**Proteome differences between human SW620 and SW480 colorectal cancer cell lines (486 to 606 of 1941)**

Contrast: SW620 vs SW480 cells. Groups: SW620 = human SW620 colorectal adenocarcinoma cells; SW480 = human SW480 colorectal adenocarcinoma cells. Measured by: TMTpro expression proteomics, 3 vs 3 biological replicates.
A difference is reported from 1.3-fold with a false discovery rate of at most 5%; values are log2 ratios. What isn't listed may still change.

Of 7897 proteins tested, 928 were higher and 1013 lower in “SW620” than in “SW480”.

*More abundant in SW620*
{"Gene name": "SUB1", "Accession": "P53999", "Protein": "Activated RNA polymerase II transcriptional coactivator p15", "Log2 ratio": "+0.8", "Same direction in": "3/3"}
{"Gene name": "PLEKHA6", "Accession": "Q9Y2H5", "Protein": "Pleckstrin homology domain-containing family A member 6", "Log2 ratio": "+0.8", "Same direction in": "3/3"}
{"Gene name": "NDUFA7", "Accession": "O95182", "Protein": "NADH dehydrogenase [ubiquinone] 1 alpha subcomplex subunit 7", "Log2 ratio": "+0.8", "Same direction in": "3/3"}
{"Gene name": "ANXA7", "Accession": "P20073", "Protein": "Annexin A7", "Log2 ratio": "+0.8", "Same direction in": "3/3"}
{"Gene name": "DHX38", "Accession": "Q92620", "Protein": "Pre-mRNA-splicing factor ATP-dependent RNA helicase PRP16", "Log2 ratio": "+0.8", "Same direction in": "3/3"}
{"Gene name": "NFIX", "Accession": "Q14938", "Protein": "Nuclear factor 1 X-type", "Log2 ratio": "+0.8", "Same direction in": "3/3"}
{"Gene name": "TUBE1", "Accession": "Q9UJT0", "Protein": "Tubulin epsilon chain", "Log2 ratio": "+0.8", "Same direction in": "3/3"}
{"Gene name": "AUH", "Accession": "Q13825", "Protein": "Methylglutaconyl-CoA hydratase, mitochondrial", "Log2 ratio": "+0.7", "Same direction in": "3/3"}
{"Gene name": "POLRMT", "Accession": "O00411", "Protein": "DNA-directed RNA polymerase, mitochondrial", "Log2 ratio": "+0.7", "Same direction in": "3/3"}
{"Gene name": "H1-4", "Accession": "P10412", "Protein": "Histone H1.4", "Log2 ratio": "+0.7", "Same direction in": "3/3"}
{"Gene name": "MYRF", "Accession": "Q9Y2G1", "Protein": "Myelin regulatory factor", "Log2 ratio": "+0.7", "Same direction in": "3/3"}
{"Gene name": "DEPDC7", "Accession": "Q96QD5", "Protein": "DEP domain-containing protein 7", "Log2 ratio": "+0.7", "Same direction in": "3/3"}
{"Gene name": "DDX28", "Accession": "Q9NUL7", "Protein": "Probable ATP-dependent RNA helicase DDX28", "Log2 ratio": "+0.7", "Same direction in": "3/3"}
{"Gene name": "LGALS1", "Accession": "P09382", "Protein": "Galectin-1", "Log2 ratio": "+0.7", "Same direction in": "3/3"}
{"Gene name": "MICU1", "Accession": "Q9BPX6", "Protein": "Calcium uptake protein 1, mitochondrial", "Log2 ratio": "+0.7", "Same direction in": "3/3"}
{"Gene name": "SELENOF", "Accession": "O60613", "Protein": "Selenoprotein F", "Log2 ratio": "+0.7", "Same direction in": "3/3"}
{"Gene name": "IFIT5", "Accession": "Q13325", "Protein": "Interferon-induced protein with tetratricopeptide repeats 5", "Log2 ratio": "+0.7", "Same direction in": "3/3"}
{"Gene name": "IFT140", "Accession": "Q96RY7", "Protein": "Intraflagellar transport protein 140 homolog", "Log2 ratio": "+0.7", "Same direction in": "3/3"}
{"Gene name": "GLUD1", "Accession": "P00367", "Protein": "Glutamate dehydrogenase 1, mitochondrial", "Log2 ratio": "+0.7", "Same direction in": "3/3"}
{"Gene name": "SMAP2", "Accession": "Q8WU79", "Protein": "Stromal membrane-associated protein 2", "Log2 ratio": "+0.7", "Same direction in": "3/3"}
{"Gene name": "MCCC2", "Accession": "Q9HCC0", "Protein": "Methylcrotonoyl-CoA carboxylase beta chain, mitochondrial", "Log2 ratio": "+0.7", "Same direction in": "3/3"}
{"Gene name": "MLKL", "Accession": "Q8NB16", "Protein": "Mixed lineage kinase domain-like protein", "Log2 ratio": "+0.7", "Same direction in": "3/3"}
{"Gene name": "GSTK1", "Accession": "Q9Y2Q3", "Protein": "Glutathione S-transferase kappa 1", "Log2 ratio": "+0.7", "Same direction in": "3/3"}
{"Gene name": "CARMIL2", "Accession": "Q6F5E8", "Protein": "Capping protein, Arp2/3 and myosin-I linker protein 2", "Log2 ratio": "+0.7", "Same direction in": "3/3"}
{"Gene name": "TERF2IP", "Accession": "Q9NYB0", "Protein": "Telomeric repeat-binding factor 2-interacting protein 1", "Log2 ratio": "+0.7", "Same direction in": "3/3"}
{"Gene name": "HKDC1", "Accession": "Q2TB90", "Protein": "Hexokinase HKDC1", "Log2 ratio": "+0.7", "Same direction in": "3/3"}
{"Gene name": "GNA13", "Accession": "Q14344", "Protein": "Guanine nucleotide-binding protein subunit alpha-13", "Log2 ratio": "+0.7", "Same direction in": "3/3"}
{"Gene name": "LHPP", "Accession": "Q9H008", "Protein": "Phospholysine phosphohistidine inorganic pyrophosphate phosphatase", "Log2 ratio": "+0.7", "Same direction in": "3/3"}
{"Gene name": "PIP4K2A", "Accession": "P48426", "Protein": "Phosphatidylinositol 5-phosphate 4-kinase type-2 alpha", "Log2 ratio": "+0.7", "Same direction in": "3/3"}
{"Gene name": "CHD3", "Accession": "Q12873", "Protein": "Chromodomain-helicase-DNA-binding protein 3", "Log2 ratio": "+0.7", "Same direction in": "3/3"}
{"Gene name": "VPS37B", "Accession": "Q9H9H4", "Protein": "Vacuolar protein sorting-associated protein 37B", "Log2 ratio": "+0.7", "Same direction in": "3/3"}
{"Gene name": "FOLR1", "Accession": "P15328", "Protein": "Folate receptor alpha", "Log2 ratio": "+0.7", "Same direction in": "3/3"}
{"Gene name": "MCRIP1", "Accession": "C9JLW8", "Protein": "Mapk-regulated corepressor-interacting protein 1", "Log2 ratio": "+0.7", "Same direction in": "3/3"}
{"Gene name": "QNG1", "Accession": "Q5T6V5", "Protein": "Queuosine 5'-phosphate N-glycosylase/hydrolase", "Log2 ratio": "+0.7", "Same direction in": "3/3"}
{"Gene name": "TSPAN15", "Accession": "O95858", "Protein": "Tetraspanin-15", "Log2 ratio": "+0.7", "Same direction in": "3/3"}
{"Gene name": "ESYT2", "Accession": "A0FGR8", "Protein": "Extended synaptotagmin-2", "Log2 ratio": "+0.7", "Same direction in": "3/3"}
{"Gene name": "EDC4", "Accession": "Q6P2E9", "Protein": "Enhancer of mRNA-decapping protein 4", "Log2 ratio": "+0.7", "Same direction in": "3/3"}
{"Gene name": "CLDN3", "Accession": "O15551", "Protein": "Claudin-3", "Log2 ratio": "+0.7", "Same direction in": "3/3"}
{"Gene name": "NFIC", "Accession": "P08651", "Protein": "Nuclear factor 1 C-type", "Log2 ratio": "+0.7", "Same direction in": "3/3"}
{"Gene name": "FBXO4", "Accession": "Q9UKT5", "Protein": "F-box only protein 4", "Log2 ratio": "+0.7", "Same direction in": "3/3"}
{"Gene name": "GFRA3", "Accession": "O60609", "Protein": "GDNF family receptor alpha-3", "Log2 ratio": "+0.7", "Same direction in": "3/3"}
{"Gene name": "ECI1", "Accession": "P42126", "Protein": "Enoyl-CoA delta isomerase 1, mitochondrial", "Log2 ratio": "+0.7", "Same direction in": "3/3"}
{"Gene name": "MYH8", "Accession": "P13535", "Protein": "Myosin-8", "Log2 ratio": "+0.7", "Same direction in": "3/3"}
{"Gene name": "PTBP3", "Accession": "O95758", "Protein": "Polypyrimidine tract-binding protein 3", "Log2 ratio": "+0.7", "Same direction in": "3/3"}
{"Gene name": "CYBC1", "Accession": "Q9BQA9", "Protein": "Cytochrome b-245 chaperone 1", "Log2 ratio": "+0.7", "Same direction in": "3/3"}
{"Gene name": "RFX3", "Accession": "P48380", "Protein": "Transcription factor RFX3", "Log2 ratio": "+0.7", "Same direction in": "3/3"}
{"Gene name": "ABR", "Accession": "Q12979", "Protein": "Active breakpoint cluster region-related protein", "Log2 ratio": "+0.7", "Same direction in": "3/3"}
{"Gene name": "JUNB", "Accession": "P17275", "Protein": "Transcription factor JunB", "Log2 ratio": "+0.7", "Same direction in": "3/3"}
{"Gene name": "ITGA7", "Accession": "Q13683", "Protein": "Integrin alpha-7", "Log2 ratio": "+0.7", "Same direction in": "3/3"}
{"Gene name": "PDZK1", "Accession": "Q5T2W1", "Protein": "Na(+)/H(+) exchange regulatory cofactor NHE-RF3", "Log2 ratio": "+0.7", "Same direction in": "3/3"}
{"Gene name": "RNLS", "Accession": "Q5VYX0", "Protein": "Renalase", "Log2 ratio": "+0.7", "Same direction in": "3/3"}
{"Gene name": "SARNP", "Accession": "P82979", "Protein": "SAP domain-containing ribonucleoprotein", "Log2 ratio": "+0.7", "Same direction in": "3/3"}
{"Gene name": "CISD1", "Accession": "Q9NZ45", "Protein": "CDGSH iron-sulfur domain-containing protein 1", "Log2 ratio": "+0.7", "Same direction in": "3/3"}
{"Gene name": "ELAVL2", "Accession": "Q12926", "Protein": "ELAV-like protein 2", "Log2 ratio": "+0.7", "Same direction in": "3/3"}
{"Gene name": "ITPRID2", "Accession": "P28290", "Protein": "Protein ITPRID2", "Log2 ratio": "+0.7", "Same direction in": "3/3"}
{"Gene name": "RFX5", "Accession": "P48382", "Protein": "DNA-binding protein RFX5", "Log2 ratio": "+0.7", "Same direction in": "3/3"}
{"Gene name": "ANXA11", "Accession": "P50995", "Protein": "Annexin A11", "Log2 ratio": "+0.7", "Same direction in": "3/3"}
{"Gene name": "CARS2", "Accession": "Q9HA77", "Protein": "Probable cysteine--tRNA ligase, mitochondrial", "Log2 ratio": "+0.7", "Same direction in": "3/3"}
{"Gene name": "PSME1", "Accession": "Q06323", "Protein": "Proteasome activator complex subunit 1", "Log2 ratio": "+0.7", "Same direction in": "3/3"}
{"Gene name": "ARGLU1", "Accession": "Q9NWB6", "Protein": "Arginine and glutamate-rich protein 1", "Log2 ratio": "+0.7", "Same direction in": "3/3"}
{"Gene name": "RIPK2", "Accession": "O43353", "Protein": "Receptor-interacting serine/threonine-protein kinase 2", "Log2 ratio": "+0.7", "Same direction in": "3/3"}

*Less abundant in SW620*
{"Gene name": "FIGNL1", "Protein id": "Q6PIW4", "Description": "Fidgetin-like protein 1", "Log2 ratio": -0.8, "Same direction in": "3/3"}
{"Gene name": "TET2", "Protein id": "Q6N021", "Description": "Methylcytosine dioxygenase TET2", "Log2 ratio": -0.8, "Same direction in": "3/3"}
{"Gene name": "PLCB4", "Protein id": "Q15147", "Description": "1-phosphatidylinositol 4,5-bisphosphate phosphodiesterase beta-4", "Log2 ratio": -0.8, "Same direction in": "3/3"}
{"Gene name": "FAM3C", "Protein id": "Q92520", "Description": "Protein FAM3C", "Log2 ratio": -0.8, "Same direction in": "3/3"}
{"Gene name": "CDKN3", "Protein id": "Q16667", "Description": "Cyclin-dependent kinase inhibitor 3", "Log2 ratio": -0.8, "Same direction in": "3/3"}
{"Gene name": "SPDL1", "Protein id": "Q96EA4", "Description": "Protein Spindly", "Log2 ratio": -0.8, "Same direction in": "3/3"}
{"Gene name": "TPM1", "Protein id": "P09493", "Description": "Tropomyosin alpha-1 chain", "Log2 ratio": -0.8, "Same direction in": "3/3"}
{"Gene name": "TMSB15B", "Protein id": "P0CG35", "Description": "Thymosin beta-15B", "Log2 ratio": -0.8, "Same direction in": "3/3"}
{"Gene name": "MAD2L1", "Protein id": "Q13257", "Description": "Mitotic spindle assembly checkpoint protein MAD2A", "Log2 ratio": -0.8, "Same direction in": "3/3"}
{"Gene name": "MEPCE", "Protein id": "Q7L2J0", "Description": "7SK snRNA methylphosphate capping enzyme", "Log2 ratio": -0.8, "Same direction in": "3/3"}
{"Gene name": "E2F6", "Protein id": "O75461", "Description": "Transcription factor E2F6", "Log2 ratio": -0.8, "Same direction in": "3/3"}
{"Gene name": "EIF5", "Protein id": "P55010", "Description": "Eukaryotic translation initiation factor 5", "Log2 ratio": -0.8, "Same direction in": "3/3"}
{"Gene name": "SLC5A6", "Protein id": "Q9Y289", "Description": "Sodium-dependent multivitamin transporter", "Log2 ratio": -0.8, "Same direction in": "3/3"}
{"Gene name": "RPRD1A", "Protein id": "Q96P16", "Description": "Regulation of nuclear pre-mRNA domain-containing protein 1A", "Log2 ratio": -0.8, "Same direction in": "3/3"}
{"Gene name": "MLF2", "Protein id": "Q15773", "Description": "Myeloid leukemia factor 2", "Log2 ratio": -0.8, "Same direction in": "3/3"}
{"Gene name": "TMTC3", "Protein id": "Q6ZXV5", "Description": "Protein O-mannosyl-transferase TMTC3", "Log2 ratio": -0.8, "Same direction in": "3/3"}
{"Gene name": "CLPTM1", "Protein id": "O96005", "Description": "Putative lipid scramblase CLPTM1", "Log2 ratio": -0.8, "Same direction in": "3/3"}
{"Gene name": "MAP7D2", "Protein id": "Q96T17", "Description": "MAP7 domain-containing protein 2", "Log2 ratio": -0.8, "Same direction in": "3/3"}
{"Gene name": "GAL", "Protein id": "P22466", "Description": "Galanin peptides", "Log2 ratio": -0.8, "Same direction in": "3/3"}
{"Gene name": "SDR9C7", "Protein id": "Q8NEX9", "Description": "Short-chain dehydrogenase/reductase family 9C member 7", "Log2 ratio": -0.8, "Same direction in": "3/3"}
{"Gene name": "MSMO1", "Protein id": "Q15800", "Description": "Methylsterol monooxygenase 1", "Log2 ratio": -0.8, "Same direction in": "3/3"}
{"Gene name": "LRATD2", "Protein id": "Q96KN1", "Description": "Protein LRATD2", "Log2 ratio": -0.8, "Same direction in": "3/3"}
{"Gene name": "HPGD", "Protein id": "P15428", "Description": "15-hydroxyprostaglandin dehydrogenase [NAD(+)]", "Log2 ratio": -0.8, "Same direction in": "3/3"}
{"Gene name": "CTNNA2", "Protein id": "P26232", "Description": "Catenin alpha-2", "Log2 ratio": -0.8, "Same direction in": "3/3"}
{"Gene name": "EEF1AKMT4", "Protein id": "P0DPD7", "Description": "EEF1A lysine methyltransferase 4", "Log2 ratio": -0.8, "Same direction in": "3/3"}
{"Gene name": "TMUB2", "Protein id": "Q71RG4", "Description": "Transmembrane and ubiquitin-like domain-containing protein 2", "Log2 ratio": -0.8, "Same direction in": "3/3"}
{"Gene name": "EPCAM", "Protein id": "P16422", "Description": "Epithelial cell adhesion molecule", "Log2 ratio": -0.8, "Same direction in": "3/3"}
{"Gene name": "CHMP2A", "Protein id": "O43633", "Description": "Charged multivesicular body protein 2a", "Log2 ratio": -0.8, "Same direction in": "3/3"}
{"Gene name": "SKA1", "Protein id": "Q96BD8", "Description": "SKA complex subunit 1", "Log2 ratio": -0.8, "Same direction in": "3/3"}
{"Gene name": "EPHB4", "Protein id": "P54760", "Description": "Ephrin type-B receptor 4", "Log2 ratio": -0.8, "Same direction in": "3/3"}
{"Gene name": "DLGAP5", "Protein id": "Q15398", "Description": "Disks large-associated protein 5", "Log2 ratio": -0.8, "Same direction in": "3/3"}
{"Gene name": "SH2D4A", "Protein id": "Q9H788", "Description": "SH2 domain-containing protein 4A", "Log2 ratio": -0.8, "Same direction in": "3/3"}
{"Gene name": "CCDC97", "Protein id": "Q96F63", "Description": "Coiled-coil domain-containing protein 97", "Log2 ratio": -0.8, "Same direction in": "3/3"}
{"Gene name": "PON2", "Protein id": "Q15165", "Description": "Serum paraoxonase/arylesterase 2", "Log2 ratio": -0.8, "Same direction in": "3/3"}
{"Gene name": "UCK2", "Protein id": "Q9BZX2", "Description": "Uridine-cytidine kinase 2", "Log2 ratio": -0.8, "Same direction in": "3/3"}
{"Gene name": "ACYP2", "Protein id": "P14621", "Description": "Acylphosphatase-2", "Log2 ratio": -0.8, "Same direction in": "3/3"}
{"Gene name": "RBIS", "Protein id": "Q8N0T1", "Description": "Ribosomal biogenesis factor", "Log2 ratio": -0.8, "Same direction in": "3/3"}
{"Gene name": "SOD1", "Protein id": "P00441", "Description": "Superoxide dismutase [Cu-Zn]", "Log2 ratio": -0.8, "Same direction in": "3/3"}
{"Gene name": "SPINT2", "Protein id": "O43291", "Description": "Kunitz-type protease inhibitor 2", "Log2 ratio": -0.7, "Same direction in": "3/3"}
{"Gene name": "CEP43", "Protein id": "O95684", "Description": "Centrosomal protein 43", "Log2 ratio": -0.7, "Same direction in": "3/3"}
{"Gene name": "PAK4", "Protein id": "O96013", "Description": "Serine/threonine-protein kinase PAK 4", "Log2 ratio": -0.7, "Same direction in": "3/3"}
{"Gene name": "SLC2A6", "Protein id": "Q9UGQ3", "Description": "Solute carrier family 2, facilitated glucose transporter member 6", "Log2 ratio": -0.7, "Same direction in": "3/3"}
{"Gene name": "GEMIN5", "Protein id": "Q8TEQ6", "Description": "Gem-associated protein 5", "Log2 ratio": -0.7, "Same direction in": "3/3"}
{"Gene name": "AXIN2", "Protein id": "Q9Y2T1", "Description": "Axin-2", "Log2 ratio": -0.7, "Same direction in": "3/3"}
{"Gene name": "LYRM7", "Protein id": "Q5U5X0", "Description": "Complex III assembly factor LYRM7", "Log2 ratio": -0.7, "Same direction in": "3/3"}
{"Gene name": "RAB3A", "Protein id": "P20336", "Description": "Ras-related protein Rab-3A", "Log2 ratio": -0.7, "Same direction in": "3/3"}
{"Gene name": "NUFIP1", "Protein id": "Q9UHK0", "Description": "FMR1-interacting protein NUFIP1", "Log2 ratio": -0.7, "Same direction in": "3/3"}
{"Gene name": "PLEKHF1", "Protein id": "Q96S99", "Description": "Pleckstrin homology domain-containing family F member 1", "Log2 ratio": -0.7, "Same direction in": "3/3"}
{"Gene name": "SEMA3A", "Protein id": "Q14563", "Description": "Semaphorin-3A", "Log2 ratio": -0.7, "Same direction in": "3/3"}
{"Gene name": "NUDCD3", "Protein id": "Q8IVD9", "Description": "NudC domain-containing protein 3", "Log2 ratio": -0.7, "Same direction in": "3/3"}
{"Gene name": "ZC3H8", "Protein id": "Q8N5P1", "Description": "Zinc finger CCCH domain-containing protein 8", "Log2 ratio": -0.7, "Same direction in": "3/3"}
{"Gene name": "FUCA1", "Protein id": "P04066", "Description": "Tissue alpha-L-fucosidase", "Log2 ratio": -0.7, "Same direction in": "3/3"}
{"Gene name": "ERG28", "Protein id": "Q9UKR5", "Description": "Ergosterol biosynthetic protein 28 homolog", "Log2 ratio": -0.7, "Same direction in": "3/3"}
{"Gene name": "CLPB", "Protein id": "Q9H078", "Description": "Mitochondrial disaggregase", "Log2 ratio": -0.7, "Same direction in": "3/3"}
{"Gene name": "ARHGEF38", "Protein id": "Q9NXL2", "Description": "Rho guanine nucleotide exchange factor 38", "Log2 ratio": -0.7, "Same direction in": "3/3"}
{"Gene name": "DNAJB14", "Protein id": "Q8TBM8", "Description": "DnaJ homolog subfamily B member 14", "Log2 ratio": -0.7, "Same direction in": "3/3"}
{"Gene name": "MORF4L1", "Protein id": "Q9UBU8", "Description": "Mortality factor 4-like protein 1", "Log2 ratio": -0.7, "Same direction in": "3/3"}
{"Gene name": "ALDOA", "Protein id": "P04075", "Description": "Fructose-bisphosphate aldolase A", "Log2 ratio": -0.7, "Same direction in": "3/3"}
{"Gene name": "TLE3", "Protein id": "Q04726", "Description": "Transducin-like enhancer protein 3", "Log2 ratio": -0.7, "Same direction in": "3/3"}
{"Gene name": "GOLGA4", "Protein id": "Q13439", "Description": "Golgin subfamily A member 4", "Log2 ratio": -0.7, "Same direction in": "3/3"}